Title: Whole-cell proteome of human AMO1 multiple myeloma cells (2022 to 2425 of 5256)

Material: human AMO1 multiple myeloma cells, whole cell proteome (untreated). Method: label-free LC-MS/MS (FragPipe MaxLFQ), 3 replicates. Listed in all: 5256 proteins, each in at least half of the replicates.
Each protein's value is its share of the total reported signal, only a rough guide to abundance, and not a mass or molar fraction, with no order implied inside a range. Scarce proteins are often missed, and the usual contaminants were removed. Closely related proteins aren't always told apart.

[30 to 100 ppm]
AARSD1 (Alanyl-tRNA editing protein Aarsd1) [Q9BTE6]; ABCC1 (Multidrug resistance-associated protein 1) [P33527]; ABCF2 (ATP-binding cassette sub-family F member 2) [Q9UG63]; ACACA (Acetyl-CoA carboxylase 1) [Q13085]; ACADSB (Short/branched chain specific acyl-CoA dehydrogenase, mitochondrial) [P45954]; ACOT2 (Acyl-coenzyme A thioesterase 2, mitochondrial) [P49753]; ACOX1 (Peroxisomal acyl-coenzyme A oxidase 1) [Q15067]; ACP2 (Lysosomal acid phosphatase) [P11117]; ACY1 (Aminoacylase-1) [Q03154]; ADRM1 (Proteasomal ubiquitin receptor ADRM1) [Q16186]; AFF1 (AF4/FMR2 family member 1) [P51825]; AGPAT5 (1-acyl-sn-glycerol-3-phosphate acyltransferase epsilon) [Q9NUQ2]; AGPS (Alkyldihydroxyacetonephosphate synthase, peroxisomal) [O00116]; AK4 (Adenylate kinase 4, mitochondrial) [P27144]; ALKBH5 (RNA demethylase ALKBH5) [Q6P6C2]; ANO6 (Anoctamin-6) [Q4KMQ2]; AP2A2 (AP-2 complex subunit alpha-2) [O94973]; AP2M1 (AP-2 complex subunit mu) [Q96CW1].
AP3B1 (AP-3 complex subunit beta-1) [O00203]; APOO (MICOS complex subunit MIC26) [Q9BUR5]; ARFGAP2 (ADP-ribosylation factor GTPase-activating protein 2) [Q8N6H7]; ARFIP1 (Arfaptin-1) [P53367]; ARHGAP4 (Rho GTPase-activating protein 4) [P98171]; ARHGEF1 (Rho guanine nucleotide exchange factor 1) [Q92888]; ARID3A (AT-rich interactive domain-containing protein 3A) [Q99856]; ARL6IP4 (ADP-ribosylation factor-like protein 6-interacting protein 4) [Q66PJ3]; ARPP19 (cAMP-regulated phosphoprotein 19) [P56211]; ARSB (Arylsulfatase B) [P15848]; ASAH1 (Acid ceramidase) [Q13510]; ATP13A1 (Endoplasmic reticulum transmembrane helix translocase) [Q9HD20]; ATP1A3 (Sodium/potassium-transporting ATPase subunit alpha-3) [P13637]; ATP2A3 (Sarcoplasmic/endoplasmic reticulum calcium ATPase 3) [Q93084]; ATP6V0A1 (V-type proton ATPase 116 kDa subunit a 1) [Q93050]; ATP6V1C1 (V-type proton ATPase subunit C 1) [P21283]; ATP6V1F (V-type proton ATPase subunit F) [Q16864]; BABAM2 (BRISC and BRCA1-A complex member 2) [Q9NXR7].
BCKDHA (2-oxoisovalerate dehydrogenase subunit alpha, mitochondrial) [P12694]; BCL2 (Apoptosis regulator Bcl-2) [P10415]; BIN2 (Bridging integrator 2) [Q9UBW5]; BLOC1S2 (Biogenesis of lysosome-related organelles complex 1 subunit 2) [Q6QNY1]; BPNT2 (Golgi-resident adenosine 3',5'-bisphosphate 3'-phosphatase) [Q9NX62]; BZW1 (eIF5-mimic protein 2) [Q7L1Q6]; C11orf54 (Ester hydrolase C11orf54) [Q9H0W9]; C8orf82 (UPF0598 protein C8orf82) [Q6P1X6]; CAPN2 (Calpain-2 catalytic subunit) [P17655]; CAT (Catalase) [P04040]; CCR10 (C-C chemokine receptor type 10) [P46092]; CD2AP (CD2-associated protein) [Q9Y5K6]; CDK11B (Cyclin-dependent kinase 11B) [P21127]; CDK5 (Cyclin-dependent kinase 5) [Q00535]; CEBPB (CCAAT/enhancer-binding protein beta) [P17676]; CEBPZ (CCAAT/enhancer-binding protein zeta) [Q03701]; CELF1 (CUGBP Elav-like family member 1) [Q92879]; CFDP1 (Craniofacial development protein 1) [Q9UEE9].
CHCHD4 (Mitochondrial intermembrane space import and assembly protein 40) [Q8N4Q1]; CLUH (Clustered mitochondria protein homolog) [O75153]; CMAS (N-acylneuraminate cytidylyltransferase) [Q8NFW8]; CMBL (Carboxymethylenebutenolidase homolog) [Q96DG6]; CMC1 (COX assembly mitochondrial protein homolog) [Q7Z7K0]; CNOT10 (CCR4-NOT transcription complex subunit 10) [Q9H9A5]; COMMD1 (COMM domain-containing protein 1) [Q8N668]; COMMD8 (COMM domain-containing protein 8) [Q9NX08]; COMTD1 (Catechol O-methyltransferase domain-containing protein 1) [Q86VU5]; COPS6 (COP9 signalosome complex subunit 6) [Q7L5N1]; COPS9 (COP9 signalosome complex subunit 9) [Q8WXC6]; COTL1 (Coactosin-like protein) [Q14019]; CPSF1 (Cleavage and polyadenylation specificity factor subunit 1) [Q10570]; CPSF2 (Cleavage and polyadenylation specificity factor subunit 2) [Q9P2I0]; CPT1A (Carnitine O-palmitoyltransferase 1, liver isoform) [P50416]; CPT2 (Carnitine O-palmitoyltransferase 2, mitochondrial) [P23786]; CSDE1 (Cold shock domain-containing protein E1) [O75534]; CSNK2A2 (Casein kinase II subunit alpha') [P19784].
CTCF (Transcriptional repressor CTCF) [P49711]; CTH (Cystathionine gamma-lyase) [P32929]; CTSD (Cathepsin D) [P07339]; CUL4B (Cullin-4B) [Q13620]; CWC27 (Spliceosome-associated protein CWC27 homolog) [Q6UX04]; DCK (Deoxycytidine kinase) [P27707]; DDB2 (DNA damage-binding protein 2) [Q92466]; DDI2 (Protein DDI1 homolog 2) [Q5TDH0]; DDX27 (Probable ATP-dependent RNA helicase DDX27) [Q96GQ7]; DDX46 (Probable ATP-dependent RNA helicase DDX46) [Q7L014]; DDX52 (Probable ATP-dependent RNA helicase DDX52) [Q9Y2R4]; DERPC (Decreased expression in renal and prostate cancer protein) [P0CG12]; DGLUCY (D-glutamate cyclase, mitochondrial) [Q7Z3D6]; DHX36 (ATP-dependent DNA/RNA helicase DHX36) [Q9H2U1]; DHX37 (Probable ATP-dependent RNA helicase DHX37) [Q8IY37]; DHX8 (ATP-dependent RNA helicase DHX8) [Q14562]; DLG1 (Disks large homolog 1) [Q12959]; DNAJB1 (DnaJ homolog subfamily B member 1) [P25685].
DNAJC21 (DnaJ homolog subfamily C member 21) [Q5F1R6]; DNTTIP2 (Deoxynucleotidyltransferase terminal-interacting protein 2) [Q5QJE6]; DPP9 (Dipeptidyl peptidase 9) [Q86TI2]; DUS1L (tRNA-dihydrouridine(16/17) synthase [NAD(P)(+)]-like) [Q6P1R4]; ECHDC1 (Ethylmalonyl-CoA decarboxylase) [Q9NTX5]; ECSIT (Evolutionarily conserved signaling intermediate in Toll pathway, mitochondrial) [Q9BQ95]; EFL1 (Elongation factor-like GTPase 1) [Q7Z2Z2]; EIF2A (Eukaryotic translation initiation factor 2A) [Q9BY44]; EIF2B4 (Translation initiation factor eIF2B subunit delta) [Q9UI10]; EIF2B5 (Translation initiation factor eIF2B subunit epsilon) [Q13144]; EIF3K (Eukaryotic translation initiation factor 3 subunit K) [Q9UBQ5]; EIF4A2 (Eukaryotic initiation factor 4A-II) [Q14240]; ELP3 (Elongator complex protein 3) [Q9H9T3]; EMC4 (ER membrane protein complex subunit 4) [Q5J8M3]; EMC7 (Endoplasmic reticulum membrane protein complex subunit 7) [Q9NPA0]; EPB41L2 (Band 4.1-like protein 2) [O43491]; EPS15L1 (Epidermal growth factor receptor substrate 15-like 1) [Q9UBC2]; ERAP2 (Endoplasmic reticulum aminopeptidase 2) [Q6P179].
ERC1 (ELKS/Rab6-interacting/CAST family member 1) [Q8IUD2]; ERN1 (Serine/threonine-protein kinase/endoribonuclease IRE1) [O75460]; ESF1 (ESF1 homolog) [Q9H501]; ETFRF1 (Electron transfer flavoprotein regulatory factor 1) [Q6IPR1]; EVI2B (Protein EVI2B) [P34910]; EXOSC10 (Exosome complex component 10) [Q01780]; EXOSC2 (Exosome complex component RRP4) [Q13868]; EXOSC7 (Exosome complex component RRP42) [Q15024]; EXOSC9 (Exosome complex component RRP45) [Q06265]; FAM107B (Protein FAM107B) [Q9H098]; FAM98A (Protein FAM98A) [Q8NCA5]; FAS (Tumor necrosis factor receptor superfamily member 6) [P25445]; FBXO22 (F-box only protein 22) [Q8NEZ5]; FDXR (NADPH:adrenodoxin oxidoreductase, mitochondrial) [P22570]; FGFR1OP2 (FGFR1 oncogene partner 2) [Q9NVK5]; FKBP8 (Peptidyl-prolyl cis-trans isomerase FKBP8) [Q14318]; FLI1 (Friend leukemia integration 1 transcription factor) [Q01543]; FLYWCH2 (FLYWCH family member 2) [Q96CP2].
FOXRED1 (FAD-dependent oxidoreductase domain-containing protein 1) [Q96CU9]; FRG1 (Protein FRG1) [Q14331]; FTH1 (Ferritin heavy chain) [P02794]; GAGE13 (G antigen 13) [Q4V321]; GALNS (N-acetylgalactosamine-6-sulfatase) [P34059]; GAMT (Guanidinoacetate N-methyltransferase) [Q14353]; GATAD2B (Transcriptional repressor p66-beta) [Q8WXI9]; GBA1 (Lysosomal acid glucosylceramidase) [P04062]; GMDS (GDP-mannose 4,6 dehydratase) [O60547]; GOLIM4 (Golgi integral membrane protein 4) [O00461]; GON4L (GON-4-like protein) [Q3T8J9]; GPBP1 (Vasculin) [Q86WP2]; GPKOW (G-patch domain and KOW motifs-containing protein) [Q92917]; GPT2 (Alanine aminotransferase 2) [Q8TD30]; GRB2 (Growth factor receptor-bound protein 2) [P62993]; GRSF1 (G-rich sequence factor 1) [Q12849]; GTF2E1 (General transcription factor IIE subunit 1) [P29083]; GTSF1 (Gametocyte-specific factor 1) [Q8WW33].
GYS1 (Glycogen [starch] synthase, muscle) [P13807]; HIGD2A (HIG1 domain family member 2A, mitochondrial) [Q9BW72]; HLA-DPB1 (HLA class II histocompatibility antigen, DP beta 1 chain) [P04440]; HMGCL (Hydroxymethylglutaryl-CoA lyase, mitochondrial) [P35914]; HSD17B4 (Peroxisomal multifunctional enzyme type 2) [P51659]; HSD17B7 (3-keto-steroid reductase/17-beta-hydroxysteroid dehydrogenase 7) [P56937]; HVCN1 (Voltage-gated hydrogen channel 1) [Q96D96]; ICAM2 (Intercellular adhesion molecule 2) [P13598]; IGBP1 (Immunoglobulin-binding protein 1) [P78318]; IGSF8 (Immunoglobulin superfamily member 8) [Q969P0]; ILKAP (Integrin-linked kinase-associated serine/threonine phosphatase 2C) [Q9H0C8]; ILVBL (2-hydroxyacyl-CoA lyase 2) [A1L0T0]; INPP5D (Phosphatidylinositol 3,4,5-trisphosphate 5-phosphatase 1) [Q92835]; INTS3 (Integrator complex subunit 3) [Q68E01]; IPO7 (Importin-7) [O95373]; IPO9 (Importin-9) [Q96P70]; IRF3 (Interferon regulatory factor 3) [Q14653]; ISCU (Iron-sulfur cluster assembly enzyme ISCU) [Q9H1K1].
ITPR2 (Inositol 1,4,5-trisphosphate-gated calcium channel ITPR2) [Q14571]; IWS1 (Protein IWS1 homolog) [Q96ST2]; JSRP1 (Junctional sarcoplasmic reticulum protein 1) [Q96MG2]; KDM1A (Lysine-specific histone demethylase 1A) [O60341]; KLC1 (Kinesin light chain 1) [Q07866]; KNOP1 (Lysine-rich nucleolar protein 1) [Q1ED39]; KRAS (GTPase KRas) [P01116]; KRR1 (KRR1 small subunit processome component homolog) [Q13601]; LAMTOR2 (Ragulator complex protein LAMTOR2) [Q9Y2Q5]; LANCL1 (Glutathione S-transferase LANCL1) [O43813]; LARP4B (La-related protein 4B) [Q92615]; LAS1L (Ribosomal biogenesis protein LAS1L) [Q9Y4W2]; LCLAT1 (Lysocardiolipin acyltransferase 1) [Q6UWP7]; LDLR (Low-density lipoprotein receptor) [P01130]; LEO1 (RNA polymerase-associated protein LEO1) [Q8WVC0]; LIG1 (DNA ligase 1) [P18858]; LIG3 (DNA ligase 3) [P49916]; LIMD2 (LIM domain-containing protein 2) [Q9BT23].
LPCAT1 (Lysophosphatidylcholine acyltransferase 1) [Q8NF37]; LSM12 (Protein LSM12) [Q3MHD2]; LSM14A (Protein LSM14 homolog A) [Q8ND56]; LSM5 (U6 snRNA-associated Sm-like protein LSm5) [Q9Y4Y9]; LSS (Lanosterol synthase) [P48449]; LTV1 (Protein LTV1 homolog) [Q96GA3]; LZIC (Protein LZIC) [Q8WZA0]; MACF1 (Microtubule-actin cross-linking factor 1, isoforms 1/2/3/4/5) [Q9UPN3]; MAGEB1 (Melanoma-associated antigen B1) [P43366]; MAN2B1 (Lysosomal alpha-mannosidase) [O00754]; MANEA (Glycoprotein endo-alpha-1,2-mannosidase) [Q5SRI9]; MAP1S (Microtubule-associated protein 1S) [Q66K74]; MAP2K2 (Dual specificity mitogen-activated protein kinase kinase 2) [P36507]; MARS2 (Methionine--tRNA ligase, mitochondrial) [Q96GW9]; MCAT (Malonyl-CoA-acyl carrier protein transacylase, mitochondrial) [Q8IVS2]; MCCC1 (Methylcrotonoyl-CoA carboxylase subunit alpha, mitochondrial) [Q96RQ3]; MECP2 (Methyl-CpG-binding protein 2) [P51608]; MED22 (Mediator of RNA polymerase II transcription subunit 22) [Q15528].
METAP2 (Methionine aminopeptidase 2) [P50579]; METTL1 (tRNA (guanine-N(7)-)-methyltransferase) [Q9UBP6]; MIA3 (Transport and Golgi organization protein 1 homolog) [Q5JRA6]; MPC2 (Mitochondrial pyruvate carrier 2) [O95563]; MPHOSPH8 (M-phase phosphoprotein 8) [Q99549]; MPI (Mannose-6-phosphate isomerase) [P34949]; MRPL1 (Large ribosomal subunit protein uL1m) [Q9BYD6]; MRPL21 (Large ribosomal subunit protein bL21m) [Q7Z2W9]; MRPL37 (Large ribosomal subunit protein mL37) [Q9BZE1]; MRPL39 (Large ribosomal subunit protein mL39) [Q9NYK5]; MRPL4 (Large ribosomal subunit protein uL4m) [Q9BYD3]; MRPL41 (Large ribosomal subunit protein mL41) [Q8IXM3]; MRPL43 (Large ribosomal subunit protein mL43) [Q8N983]; MRPL53 (Large ribosomal subunit protein mL53) [Q96EL3]; MRPL57 (Large ribosomal subunit protein mL63) [Q9BQC6]; MRPL58 (Large ribosomal subunit protein mL62) [Q14197]; MRPS10 (Small ribosomal subunit protein uS10m) [P82664]; MRPS11 (Small ribosomal subunit protein uS11m) [P82912].
MRPS18C (Small ribosomal subunit protein bS18m) [Q9Y3D5]; MRPS25 (Small ribosomal subunit protein mS25) [P82663]; MRPS30 (Large ribosomal subunit protein mL65) [Q9NP92]; MRPS34 (Small ribosomal subunit protein mS34) [P82930]; MRPS35 (Small ribosomal subunit protein mS35) [P82673]; MRPS6 (Small ribosomal subunit protein bS6m) [P82932]; MRPS7 (Small ribosomal subunit protein uS7m) [Q9Y2R9]; MRRF (Ribosome-recycling factor, mitochondrial) [Q96E11]; MTIF3 (Translation initiation factor IF-3, mitochondrial) [Q9H2K0]; MYO1C (Unconventional myosin-Ic) [O00159]; NAA50 (N-alpha-acetyltransferase 50) [Q9GZZ1]; NADK2 (NAD kinase 2, mitochondrial) [Q4G0N4]; NDUFB1 (NADH dehydrogenase [ubiquinone] 1 beta subcomplex subunit 1) [O75438]; NDUFV3 (NADH dehydrogenase [ubiquinone] flavoprotein 3, mitochondrial) [P56181]; NELFB (Negative elongation factor B) [Q8WX92]; NELFE (Negative elongation factor E) [P18615]; NFXL1 (NF-X1-type zinc finger protein NFXL1) [Q6ZNB6]; NIBAN1 (Protein Niban 1) [Q9BZQ8].
NIF3L1 (NIF3-like protein 1) [Q9GZT8]; NIT1 (Deaminated glutathione amidase) [Q86X76]; NOL3 (Nucleolar protein 3) [O60936]; NOL6 (Nucleolar protein 6) [Q9H6R4]; NOL7 (U3 small nucleolar RNA-associated protein NOL7) [Q9UMY1]; NOP9 (Nucleolar protein 9) [Q86U38]; NOSIP (Nitric oxide synthase-interacting protein) [Q9Y314]; NPC2 (NPC intracellular cholesterol transporter 2) [P61916]; NRDC (Nardilysin) [O43847]; NSMCE3 (Non-structural maintenance of chromosomes element 3 homolog) [Q96MG7]; NT5C2 (Cytosolic purine 5'-nucleotidase) [P49902]; NUDT9 (ADP-ribose pyrophosphatase, mitochondrial) [Q9BW91]; NUP37 (Nucleoporin Nup37) [Q8NFH4]; NUP54 (Nucleoporin p54) [Q7Z3B4]; OGA (Protein O-GlcNAcase) [O60502]; OPTN (Optineurin) [Q96CV9]; OSBP (Oxysterol-binding protein 1) [P22059]; OSGEP (tRNA N6-adenosine threonylcarbamoyltransferase) [Q9NPF4].
OTULIN (Ubiquitin thioesterase otulin) [Q96BN8]; OXSM (3-oxoacyl-[acyl-carrier-protein] synthase, mitochondrial) [Q9NWU1]; PAIP2 (Polyadenylate-binding protein-interacting protein 2) [Q9BPZ3]; PAXX (Protein PAXX) [Q9BUH6]; PDRG1 (p53 and DNA damage-regulated protein 1) [Q9NUG6]; PDS5A (Sister chromatid cohesion protein PDS5 homolog A) [Q29RF7]; PELO (Protein pelota homolog) [Q9BRX2]; PES1 (Pescadillo homolog) [O00541]; PEX11B (Peroxisomal membrane protein 11B) [O96011]; PHF3 (PHD finger protein 3) [Q92576]; PIGK (GPI-anchor transamidase) [Q92643]; PIGU (GPI-anchor transamidase component PIGU) [Q9H490]; PIN4 (Peptidyl-prolyl cis-trans isomerase NIMA-interacting 4) [Q9Y237]; PISD (Phosphatidylserine decarboxylase proenzyme, mitochondrial) [Q9UG56]; PLAA (Phospholipase A-2-activating protein) [Q9Y263]; PLRG1 (Pleiotropic regulator 1) [O43660]; PM20D2 (Xaa-Arg dipeptidase) [Q8IYS1]; PMM2 (Phosphomannomutase 2) [O15305].
PNPO (Pyridoxine-5'-phosphate oxidase) [Q9NVS9]; POFUT1 (GDP-fucose protein O-fucosyltransferase 1) [Q9H488]; POLR2A (DNA-directed RNA polymerase II subunit RPB1) [P24928]; POLR2D (DNA-directed RNA polymerase II subunit RPB4) [O15514]; POLR2F (DNA-directed RNA polymerases I, II, and III subunit RPABC2) [P61218]; POLR2H (DNA-directed RNA polymerases I, II, and III subunit RPABC3) [P52434]; POP7 (Ribonuclease P protein subunit p20) [O75817]; POU2F1 (POU domain, class 2, transcription factor 1) [P14859]; PPAN (Suppressor of SWI4 1 homolog) [Q9NQ55]; PPIL1 (Peptidyl-prolyl cis-trans isomerase-like 1) [Q9Y3C6]; PPIL4 (Peptidyl-prolyl cis-trans isomerase-like 4) [Q8WUA2]; PPP1R21 (Protein phosphatase 1 regulatory subunit 21) [Q6ZMI0]; PPP2R2A (Serine/threonine-protein phosphatase 2A 55 kDa regulatory subunit B alpha isoform) [P63151]; PPP3CC (Serine/threonine-protein phosphatase 2B catalytic subunit gamma isoform) [P48454]; PPP4C (Serine/threonine-protein phosphatase 4 catalytic subunit) [P60510]; PRCC (Proline-rich protein PRCC) [Q92733]; PREX1 (Phosphatidylinositol 3,4,5-trisphosphate-dependent Rac exchanger 1 protein) [Q8TCU6]; PRKAA1 (5'-AMP-activated protein kinase catalytic subunit alpha-1) [Q13131].
PRKCD (Protein kinase C delta type) [Q05655]; PRKRA (Interferon-inducible double-stranded RNA-dependent protein kinase activator A) [O75569]; PRPF4 (U4/U6 small nuclear ribonucleoprotein Prp4) [O43172]; PRPF6 (Pre-mRNA-processing factor 6) [O94906]; PRRC2A (Protein PRRC2A) [P48634]; PTBP3 (Polypyrimidine tract-binding protein 3) [O95758]; PTCD3 (Small ribosomal subunit protein mS39) [Q96EY7]; PTGES2 (Prostaglandin E synthase 2) [Q9H7Z7]; PTPN11 (Tyrosine-protein phosphatase non-receptor type 11) [Q06124]; PTPN7 (Tyrosine-protein phosphatase non-receptor type 7) [P35236]; PUM3 (Pumilio homolog 3) [Q15397]; PWP2 (Periodic tryptophan protein 2 homolog) [Q15269]; QDPR (Dihydropteridine reductase) [P09417]; QKI (KH domain-containing RNA-binding protein QKI) [Q96PU8]; RAB11FIP1 (Rab11 family-interacting protein 1) [Q6WKZ4]; RAD50 (DNA repair protein RAD50) [Q92878]; RAMACL (RNA guanine-N7 methyltransferase-activating subunit-like protein) [A0A3B3IU46]; RAVER1 (Ribonucleoprotein PTB-binding 1) [Q8IY67].
RBM12 (RNA-binding protein 12) [Q9NTZ6]; RBM17 (Splicing factor 45) [Q96I25]; RBM4 (RNA-binding protein 4) [Q9BWF3]; RCOR3 (REST corepressor 3) [Q9P2K3]; RDH13 (Retinol dehydrogenase 13) [Q8NBN7]; REEP5 (Receptor expression-enhancing protein 5) [Q00765]; REPS1 (RalBP1-associated Eps domain-containing protein 1) [Q96D71]; RING1 (E3 ubiquitin-protein ligase RING1) [Q06587]; RNF113A (E3 ubiquitin-protein ligase RNF113A) [O15541]; RNF40 (E3 ubiquitin-protein ligase BRE1B) [O75150]; RPAP3 (RNA polymerase II-associated protein 3) [Q9H6T3]; RPF2 (Ribosome production factor 2 homolog) [Q9H7B2]; RPP30 (Ribonuclease P protein subunit p30) [P78346]; RPP40 (Ribonuclease P protein subunit p40) [O75818]; RPRD2 (Regulation of nuclear pre-mRNA domain-containing protein 2) [Q5VT52]; RPS6KA3 (Ribosomal protein S6 kinase alpha-3) [P51812]; RRP1B (Ribosomal RNA processing protein 1 homolog B) [Q14684]; RSBN1L (Lysine-specific demethylase RSBN1L) [Q6PCB5].
RTCA (RNA 3'-terminal phosphate cyclase) [O00442]; RTF2 (Replication termination factor 2) [Q9BY42]; RTN4IP1 (NAD(P)H oxidoreductase RTN4IP1, mitochondrial) [Q8WWV3]; SAFB2 (Scaffold attachment factor B2) [Q14151]; SAMD9 (Sterile alpha motif domain-containing protein 9) [Q5K651]; SAMHD1 (Deoxynucleoside triphosphate triphosphohydrolase SAMHD1) [Q9Y3Z3]; SAP30BP (SAP30-binding protein) [Q9UHR5]; SAR1B (Small COPII coat GTPase SAR1B) [Q9Y6B6]; SCFD1 (Sec1 family domain-containing protein 1) [Q8WVM8]; SCLY (Selenocysteine lyase) [Q96I15]; SDF2 (Stromal cell-derived factor 2) [Q99470]; SEC22B (Vesicle-trafficking protein SEC22b) [O75396]; SEC24D (Protein transport protein Sec24D) [O94855]; SH3BP1 (SH3 domain-binding protein 1) [Q9Y3L3]; SH3GL1 (Endophilin-A2) [Q99961]; SKIC2 (Superkiller complex protein 2) [Q15477]; SLAIN2 (SLAIN motif-containing protein 2) [Q9P270]; SLC16A1 (Monocarboxylate transporter 1) [P53985].
SLC2A1 (Solute carrier family 2, facilitated glucose transporter member 1) [P11166]; SLC35A4 (SLC35A4 upstream open reading frame protein) [L0R6Q1]; SLC38A2 (Sodium-coupled neutral amino acid symporter 2) [Q96QD8]; SLTM (SAFB-like transcription modulator) [Q9NWH9]; SLU7 (Pre-mRNA-splicing factor SLU7) [O95391]; SMARCB1 (SWI/SNF-related matrix-associated actin-dependent regulator of chromatin subfamily B member 1) [Q12824]; SMARCC1 (SWI/SNF complex subunit SMARCC1) [Q92922]; SMARCD2 (SWI/SNF-related matrix-associated actin-dependent regulator of chromatin subfamily D member 2) [Q92925]; SMS (Spermine synthase) [P52788]; SNAP29 (Synaptosomal-associated protein 29) [O95721]; SNRNP27 (U4/U6.U5 small nuclear ribonucleoprotein 27 kDa protein) [Q8WVK2]; SNX2 (Sorting nexin-2) [O60749]; SNX5 (Sorting nexin-5) [Q9Y5X3]; SRPK2 (SRSF protein kinase 2) [P78362]; STK24 (Serine/threonine-protein kinase 24) [Q9Y6E0]; STK4 (Serine/threonine-protein kinase 4) [Q13043]; SUPT6H (Transcription elongation factor SPT6) [Q7KZ85]; SYAP1 (Synapse-associated protein 1) [Q96A49].
SYF2 (Pre-mRNA-splicing factor SYF2) [O95926]; TAP1 (Antigen peptide transporter 1) [Q03518]; TBCB (Tubulin-folding cofactor B) [Q99426]; TBL1XR1 (F-box-like/WD repeat-containing protein TBL1XR1) [Q9BZK7]; TBL3 (Transducin beta-like protein 3) [Q12788]; TBRG4 (FAST kinase domain-containing protein 4) [Q969Z0]; THEM4 (Acyl-coenzyme A thioesterase THEM4) [Q5T1C6]; THOC5 (THO complex subunit 5) [Q13769]; THOP1 (Thimet oligopeptidase) [P52888]; TM9SF2 (Transmembrane 9 superfamily member 2) [Q99805]; TMEM192 (Transmembrane protein 192) [Q8IY95]; TMEM63A (Mechanosensitive cation channel TMEM63A) [O94886]; TNPO3 (Transportin-3) [Q9Y5L0]; TNS3 (Tensin-3) [Q68CZ2]; TOM1 (Target of Myb1 membrane trafficking protein) [O60784]; TOX4 (TOX high mobility group box family member 4) [O94842]; TP53BP1 (TP53-binding protein 1) [Q12888]; TPRKB (EKC/KEOPS complex subunit TPRKB) [Q9Y3C4].
TRIP12 (E3 ubiquitin-protein ligase TRIP12) [Q14669]; TRIP13 (Pachytene checkpoint protein 2 homolog) [Q15645]; TRIR (Telomerase RNA component interacting RNase) [Q9BQ61]; TRMT2A (tRNA (uracil-5-)-methyltransferase homolog A) [Q8IZ69]; UAP1L1 (UDP-N-acetylhexosamine pyrophosphorylase-like protein 1) [Q3KQV9]; UBE2J1 (Ubiquitin-conjugating enzyme E2 J1) [Q9Y385]; UBE4A (Ubiquitin conjugation factor E4 A) [Q14139]; UBQLN2 (Ubiquilin-2) [Q9UHD9]; UBXN4 (UBX domain-containing protein 4) [Q92575]; UFC1 (Ubiquitin-fold modifier-conjugating enzyme 1) [Q9Y3C8]; UROD (Uroporphyrinogen decarboxylase) [P06132]; USP10 (Ubiquitin carboxyl-terminal hydrolase 10) [Q14694]; USP15 (Ubiquitin carboxyl-terminal hydrolase 15) [Q9Y4E8]; VASP (Vasodilator-stimulated phosphoprotein) [P50552]; VAV1 (Proto-oncogene vav) [P15498]; VPS13C (Intermembrane lipid transfer protein VPS13C) [Q709C8]; VPS25 (Vacuolar protein-sorting-associated protein 25) [Q9BRG1]; VPS37B (Vacuolar protein sorting-associated protein 37B) [Q9H9H4].
WASHC2A (WASH complex subunit 2A) [Q641Q2]; WDR75 (WD repeat-containing protein 75) [Q8IWA0]; WTAP (Pre-mRNA-splicing regulator WTAP) [Q15007]; XPC (DNA repair protein complementing XP-C cells) [Q01831]; XRCC1 (DNA repair protein XRCC1) [P18887]; XRCC4 (DNA repair protein XRCC4) [Q13426]; ZCRB1 (Zinc finger CCHC-type and RNA-binding motif-containing protein 1) [Q8TBF4]; ZNRD2 (Protein ZNRD2) [O60232].